**Homo sapiens Endophilin-A3 (SH3GL3)**

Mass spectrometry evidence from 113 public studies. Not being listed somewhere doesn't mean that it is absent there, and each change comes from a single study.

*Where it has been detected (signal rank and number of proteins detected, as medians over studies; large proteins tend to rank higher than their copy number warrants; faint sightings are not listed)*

* feces; no. 110 of 610 (1 study)
* perirhinal cortex; no. 420 of 4900 (1 study)
* CA1 region of hippocampus; no. 470 of 5300 (1 study)
* entorhinal cortex; no. 470 of 4800 (1 study)
* temporal cortex; no. 470 of 4800 (2 studies, 390 to 560)
* temporal lobe; no. 540 of 3800 (1 study)
* middle temporal gyrus; no. 600 of 3200 (1 study)
* cerebral cortex; no. 780 of 5500 (5 studies, 480 to 860)
* frontal cortex; no. 650 of 3500 (6 studies, 370 to 1000)
* premotor cortex; no. 690 of 3700 (1 study)
* hippocampus; no. 730 of 4100 (4 studies, 490 to 860)
* prefrontal cortex; no. 510 of 1600 (3 studies, 390 to 630)
* dorsolateral prefrontal cortex; no. 680 of 2800 (1 study)
* sensorimotor cortex; no. 800 of 3200 (1 study)
* motor cortex; no. 830 of 3000 (1 study)
* amygdala; no. 640 of 1700 (1 study)
* parietal cortex; no. 970 of 3700 (1 study)
* brain; no. 1100 of 4700 (5 studies, 530 to 3300)
* substantia nigra; no. 1300 of 4800 (3 studies, 1100 to 1900)
* white matter; no. 1000 of 3100 (4 studies, 830 to 2200)
* decidua; no. 860 of 1900 (1 study)
* hippocampal graft (Homo sapiens with Mus musculus); no. 1800 of 7600 (1 study)
* cerebellum; no. 1300 of 3700 (5 studies, 1200 to 1400)
* occipital cortex; no. 1300 of 3800 (1 study)
* sperm; no. 1400 of 3300 (6 studies, 1000 to 2600)
* Purkinje cells; no. 1400 of 3400 (1 study)
* medulla oblongata; no. 1300 of 2900 (1 study)
* iPSC-derived dopaminergic neurons; no. 2400 of 8800 (1 study)
* dentate gyrus; no. 1800 of 4900 (1 study)
* meninges; no. 1300 of 2400 (1 study)
* olfactory bulb; no. 1500 of 2700 (1 study)
* iPSC-derived cortical neurons; no. 2000 of 4600 (1 study)
* cortical organoids; no. 2600 of 6100 (1 study)
* induced neurons; no. 3200 of 8000 (2 studies, 2700 to 3600)
* HEK293T cells; no. 3300 of 8100 (5 studies, 3000 to 6000)
* brainstem; no. 2600 of 4000 (1 study)
* MAST109 cells; no. 3900 of 8700 (1 study)
* cerebral organoids; no. 3800 of 7800 (1 study)
* MEG-01 cells; no. 3700 of 7300 (2 studies, 3200 to 4300)
* iPSC-derived cardiomyocytes; no. 3400 of 6000 (1 study)
* midbrain organoids; no. 3500 of 6300 (1 study)
* iPSC-derived neural cells; no. 4100 of 8300 (1 study)
* medulloblastoma; no. 4200 of 8200 (1 study)
* medulloblastoma tumor; no. 4200 of 8300 (1 study)
* HAP1 cells; no. 4000 of 7400 (6 studies, 2400 to 4500)
* induced pluripotent stem cells; no. 4400 of 8800 (4 studies, 2700 to 5900)
* embryoid bodies; no. 4600 of 9500 (1 study)
* iPSC-derived neurons; no. 4100 of 7500 (2 studies, 3200 to 5000)
* Flp-In 293 cells; no. 4200 of 7700 (1 study)
* cardiac organoids; no. 3900 of 6600 (1 study)
* K562 cells; no. 4300 of 7900 (4 studies, 3500 to 5500)
* choroid plexus organoids; no. 3900 of 6300 (1 study)
* HEK293 Flp-In cells; no. 4700 of 8400 (1 study)
* H460 cells; no. 4100 of 6500 (1 study)
* Huh7 cells; no. 5600 of 11000 (1 study)
* HEK293 cells; no. 5200 of 8500 (10 studies, middle half 4800 to 5400)
* Flp-In T-REx 293 cells; no. 5500 of 8300 (1 study)
* embryonic stem cells; no. 5900 of 9000 (1 study)
* 1321N1 cells; no. 6700 of 11000 (1 study)

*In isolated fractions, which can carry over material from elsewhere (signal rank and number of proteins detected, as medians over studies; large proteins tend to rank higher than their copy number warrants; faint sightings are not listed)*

* cerebral cortex, synaptoneurosomes; no. 620 of 5400 (1 study)
* brain, total lysate; no. 300 of 1100 (1 study)
* HEK293T cells, extracellular vesicles; no. 760 of 4200 (1 study)
* LAPC-4 cells, extracellular vesicles; no. 880 of 5600 (1 study)
* angular gyrus, sarkosyl-insoluble fraction; no. 810 of 4000 (1 study)
* hippocampus, RIPA buffer extract; no. 1100 of 4200 (1 study)
* spinal cord, synaptoneurosomes; no. 1400 of 5500 (1 study)
* cerebral cortex, microvessels; no. 1500 of 6100 (1 study)

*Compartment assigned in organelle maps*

* cytosol; HEK293 cells

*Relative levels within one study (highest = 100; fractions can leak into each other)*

* COG-LL-317 cells 100, KARPAS-45 cells 65, Jurkat cells 53, PF-382 cells 44, down to 697 cells 2

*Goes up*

* term vs second trimester gestation — extracellular vesicles isolated from human amniotic fluid — 6x (n=6)
* cortical organoids (IDMA medium) vs undifferentiated iPSCs — 10-week cortical organoids differentiated from human induced pluripotent stem cells vs human induced pluripotent stem cells (UCLiOO017-A-1 line) — 5.4x (n=3)
* cortical organoids (BrainPhys medium) vs undifferentiated iPSCs — 10-week cortical organoids differentiated from human induced pluripotent stem cells vs human induced pluripotent stem cells (UCLiOO017-A-1 line) — 1.6x (n=3)
* Ngn2-induced neurons (18 days) vs hiPSCs — human hiPSC-derived Ngn2-induced neurons vs human hiPSCs — 2.7x (n=2)
* iPSC 201B7 vs parental dermal fibroblasts — human induced pluripotent stem cells 201B7 vs human dermal fibroblasts HDF1388 in culture — quantified only in iPSC (n=3)
* day 14 of neuronal differentiation vs undifferentiated iPSCs — human KOLF2.1J iPSCs differentiated into neurons in culture — 1.8x (n=5)
* day 21 of neuronal differentiation vs undifferentiated iPSCs — human KOLF2.1J iPSCs differentiated into neurons in culture — 2.7x (n=5)
* day 28 of neuronal differentiation vs undifferentiated iPSCs — human KOLF2.1J iPSCs differentiated into neurons in culture — 3.7x (n=5)
* erdafitinib-resistant vs parental — human JMSU1 bladder cancer cells — 2.1x (n=3)
* day 90 vs day 60 — intact dorsal forebrain-enriched telencephalic organoids grown from human H9 embryonic stem cells — 1.6x (n=3)

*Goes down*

* development group (neonates and infants) vs children and adults — brain microvessels isolated from post-mortem human cortex — 14x (n=10)
* embryoid bodies vs iPSCs — embryoid bodies differentiated from human hi12 iPSCs vs human hi12 induced pluripotent stem cells — 2.3x (n=3)
* embryoid body differentiation vs undifferentiated stem cells — embryoid bodies differentiated from human H9 embryonic stem cells vs human H9 embryonic stem cells — 1.4x (n=3)
* day 17 of differentiation vs day 0 — human induced pluripotent stem cells differentiated into keratinocytes in culture — 1.9x (n=5)
* passage 0 vs day 17 of differentiation — human induced pluripotent stem cells differentiated into keratinocytes in culture — quantified only in Day 17 (n=5)
* day 3 of neuronal differentiation vs undifferentiated iPSCs — human KOLF2.1J iPSCs differentiated into neurons in culture — quantified only in day 0 (n=5)
* day 4 of differentiation vs day 0 iPSCs — human Ff-I01 iPSCs differentiated into hepatocyte-like cells in 2D culture — 4.4x (n=2)
* day 7 of differentiation vs day 0 iPSCs — human Ff-I01 iPSCs differentiated into hepatocyte-like cells in 2D culture — 9.8x (n=3)
* day 9 of differentiation vs day 0 iPSCs — human Ff-I01 iPSCs differentiated into hepatocyte-like cells in 2D culture — 9.5x (n=3)
* day 11 of differentiation vs day 0 iPSCs — human Ff-I01 iPSCs differentiated into hepatocyte-like cells in 2D culture — 13x (n=3)
* day 13 of differentiation vs day 0 iPSCs — human Ff-I01 iPSCs differentiated into hepatocyte-like cells in 2D culture — 40x (n=3)
* doxycycline-induced EWSR1-FLI1 knockdown vs untreated — human RD-ES Ewing sarcoma cells with doxycycline-inducible EWSR1-FLI1 shRNA — 2.8x (n=3)
* doxycycline-induced EWSR1-FLI1 knockdown vs untreated — human SK-ES-1 Ewing sarcoma cells with doxycycline-inducible EWSR1-FLI1 shRNA — 1.6x (n=3)

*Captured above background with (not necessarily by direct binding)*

* STG-p62 pull-down vs p62 knockout pull-down — GFP-Trap pull-downs from the cytosolic fraction of human Hap1 cells — 2.3x (n=3)

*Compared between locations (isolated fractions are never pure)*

* density fraction 7 (mitochondria-enriched EVs) vs fraction 4 (endo-lysosomal-enriched EVs) — extracellular vesicles isolated by density gradient from postmortem brain tissue of individuals with Alzheimer's disease — 1.9x lower (n=8)
* density fraction 8 vs fraction 1 — extracellular vesicles isolated by density gradient from postmortem brain tissue of individuals with Alzheimer's disease — 2.1x lower (n=5)
* isolated cerebral vessels vs bulk cortical tissue — cortical brain tissue of healthy adult humans — 8.3x lower (n=4)

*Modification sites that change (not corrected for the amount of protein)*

* K99 acetylation (Q99963): HDAC3 knockout with catalytically inactive HDAC3 vs wild type — human HAP1 cells — 2.1x lower (n=3)